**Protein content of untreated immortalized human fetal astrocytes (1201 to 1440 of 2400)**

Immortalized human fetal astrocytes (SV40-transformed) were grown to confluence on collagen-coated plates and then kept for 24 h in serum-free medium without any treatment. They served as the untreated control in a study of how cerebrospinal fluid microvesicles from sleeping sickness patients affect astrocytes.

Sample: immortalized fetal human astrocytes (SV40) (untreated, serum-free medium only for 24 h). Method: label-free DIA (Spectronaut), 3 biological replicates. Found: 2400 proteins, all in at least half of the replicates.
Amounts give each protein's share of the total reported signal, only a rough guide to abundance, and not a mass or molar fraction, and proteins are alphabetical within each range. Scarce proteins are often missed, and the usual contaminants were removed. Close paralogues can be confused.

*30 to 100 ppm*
- AAMDC
- ABI1
- ACAA2
- ACAP1
- ACOT1
- ACP2
- ACSL4
- ADAR
- ADRM1
- ADSS2
- AGPS
- AK3
- ANKFY1
- AP3B1
- ARL6IP1
- ARL8A
- ASPH
- ATL3
- ATP1B3
- ATP6V0D1
- BAG6
- BAZ1B
- BCLAF1
- BTF3
- BUD31
- BZW1
- CAMK2D
- CASP3
- CASP6
- CAT
- CBS
- CBX1
- CCDC124
- CDH13
- CDK4
- CEP170
- CGGBP1
- CHCHD2
- CHERP
- CHMP1A
- CIAPIN1
- CIRBP
- CNOT1
- COMT
- COPE
- COPS6
- CSK
- CSNK2A1
- CSNK2A2
- CTBP1
- CTSC
- CUL3
- DAG1
- DBI
- DCPS
- DDX42
- DHCR7
- DHFR
- DHX30
- DKC1
- DNASE2
- DNPEP
- DPP3
- DYNC1LI1
- ECI1
- EFHD2
- EIF2AK2
- EMC1
- EML4
- ENAH
- EPB41L3
- EPHA2
- EPHB4
- EPHX1
- ESYT2
- EXOSC10
- FAF1
- FAF2
- FAM120A
- FAM98B
- FBLIM1
- FTO
- GALK1
- GALNT2
- GGH
- GLB1
- GLIPR2
- GLRX3
- GMPPB
- GMPR2
- GOLM1
- GORASP2
- GRWD1
- GSDME
- HADH
- HDGFL2
- HNRNPH2
- HOOK3
- HP1BP3
- HSD17B12
- HSDL1
- HSPA2
- HSPA4L
- ICAM1
- IFI16
- ILKAP
- ISG15
- JUP
- KANK2
- KHDRBS1
- KIF2A
- KLC4
- LIN7C
- LMAN1
- LYPLA1
- MAGT1
- MARCKSL1
- MBOAT7
- MLEC
- MOGS
- MRE11
- MRPL50
- MTCH2
- NAA50
- NCSTN
- NDRG1
- NDUFB10
- NECTIN2
- NLN
- NOLC1
- NOMO2
- NOP58
- NTMT1
- NUDCD1
- NUP35
- NUP50
- NUP54
- NUP62
- NXN
- OCIAD1
- OGA
- OXSR1
- PAIP1
- PALM2AKAP2
- PAWR
- PCYT1A
- PDS5A
- PFDN1
- PFDN6
- PGAM5
- PHF5A
- PHPT1
- PLCB3
- PNP
- POLR2B
- PPA2
- PPIL1
- PPT1
- PREP
- PRKAA1
- PRPF31
- PRPF40A
- PSMB3
- PSMD5
- PTPA
- RAB13
- RAB21
- RABGAP1
- RABL3
- RAD21
- RAD23A
- RAD50
- RALA
- RAP1GDS1
- RBBP4
- RCN3
- RDH11
- RELA
- RFC3
- RIC8A
- RPL18
- RPL34
- RPL6
- RPRD1B
- RPS23
- RPS27
- S100A10
- SAE1
- SAMM50
- SEH1L
- SF3A3
- SLC1A5
- SLIRP
- SMAD3/SMAD2
- SMARCE1
- SNAP29
- SNTB2
- SNX6
- SPCS3
- SRP68
- SSR1
- STAU1
- STXBP1
- TBC1D15
- TBCD
- TCOF1
- TECR
- TGFB1I1
- TGM2
- TICAM2/TMED7
- TIMM44
- TIPRL
- TM9SF2
- TMEM43
- TOMM70
- TOR1AIP1
- TRIOBP
- TSG101
- TTC1
- TUBB2B
- TUBGCP2
- UAP1L1
- UBA3
- UBAP2L
- UBQLN1
- UBR7
- UCHL5
- UFD1
- UQCRH
- USP7
- USP9X
- WASF2
- WBP11
- WDHD1
- WDR77
- XPNPEP1
- XRN2
- YAP1
- YTHDF3
- ZRANB2